== Metabolites identified in wasabi paste by positive-mode LC-MS/MS ==

Wasabi paste was frozen, extracted with ethanol and profiled by C18 reverse-phase liquid chromatography with tandem mass spectrometry in positive ion mode. True wasabi (Eutrema japonicum) is a member of the cabbage family, but commercial pastes are often made largely from horseradish and mustard, which belong to the same family. Compounds were identified by library spectral matching.

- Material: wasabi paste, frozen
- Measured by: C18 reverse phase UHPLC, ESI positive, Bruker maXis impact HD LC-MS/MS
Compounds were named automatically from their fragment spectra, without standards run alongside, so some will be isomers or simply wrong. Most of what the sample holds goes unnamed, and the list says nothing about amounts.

- Adenine
- Arginine
- Dicoumaroylspermidine
- Sinapine
- Tryptophan
- Tyrosine
- Tyrosyl-Valine

Sinapine, a choline ester typical of the cabbage family, and dicoumaroylspermidine, a polyamine linked to two hydroxycinnamic acids, were identified. Because the paste's exact plant ingredients are unknown, these compounds cannot be attributed to wasabi specifically.